Title: Arabidopsis thaliana 4CLL7 (4-coumarate--CoA ligase-like 7)

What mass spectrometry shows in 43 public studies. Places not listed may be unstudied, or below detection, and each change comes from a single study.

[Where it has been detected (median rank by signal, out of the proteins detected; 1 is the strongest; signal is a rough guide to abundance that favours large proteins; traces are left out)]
- leaf epidermis (Arabidopsis thaliana with Fusarium graminearum) — #890 of 3600 (1 study)
- leaf epidermis — #940 of 3700 (1 study)
- seed — #1700 of 7800 (1 study)
- root — #1600 of 5700 (6 studies, 930 to 2300)
- seedling (Arabidopsis thaliana with Actinacidiphila bryophytorum) — #1100 of 2400 (1 study)
- cell suspension culture — #1600 of 4800 (1 study)
- seedling (Arabidopsis thaliana with Actinacidiphila cocklensis) — #1200 of 2400 (1 study)
- whole plant — #1600 of 4600 (5 studies, 1300 to 3900)
- rosette — #1600 of 3800 (3 studies, 1000 to 1700)
- seedling — #1800 of 4500 (16 studies, middle half 1000 to 2200)
- leaf — #1700 of 3200 (6 studies, 1400 to 2600)
- shoot — #2500 of 4400 (5 studies, 2100 to 2900)
- cultured cells — #2200 of 3500 (1 study)
- mature pollen — #2500 of 3700 (1 study)

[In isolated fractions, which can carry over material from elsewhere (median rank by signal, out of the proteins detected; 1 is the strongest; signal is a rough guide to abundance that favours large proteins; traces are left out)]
- cell suspension culture, soluble fraction — #1500 of 6000 (1 study)

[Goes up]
- whole Arabidopsis thaliana plants | var1-1 mutant vs wild type, under cold stress at 12 °C | 2.2-fold (n=3)
- Arabidopsis thaliana Col-0 plants | carbon starvation vs control with carbon | 1.5-fold (n=4)
- Arabidopsis thaliana plants | carbon starvation vs control with carbon, in atg5 knockout | 1.8-fold (n=4)
- Arabidopsis thaliana plants | carbon starvation vs control with carbon, in atg7 knockout | 1.7-fold (n=4)
- Arabidopsis thaliana plants | carbon starvation vs control with carbon, in atg8 nine-gene mutant | 1.9-fold (n=4)

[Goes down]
- whole seedlings of Arabidopsis thaliana Col-0 grown 3 days in the dark | 48 h white light vs 0 h (etiolated) | 1.9-fold (n=3)

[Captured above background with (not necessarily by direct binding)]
- streptavidin pull-downs of mitochondria from Arabidopsis thaliana root cell cultures | MTF BirA mitochondrial pull-down vs wild-type control pull-down | 2.4-fold (n=3)
- mRACE affinity purifications from Arabidopsis thaliana root cultures | mRACE pull-down of MTF-labelled mitochondria vs wild-type negative control, root cultures | 2.3-fold (n=3)
- mRACE affinity purifications from seedlings of Arabidopsis thaliana | mRACE pull-down of MTF-labelled mitochondria vs wild-type negative control, seedlings | 2.5-fold (n=4)
- anti-GFP pull-downs from Arabidopsis thaliana seedlings | GFP-FREE1 pull-down vs GFP alone | quantified only in GFP-FREE1 (n=3)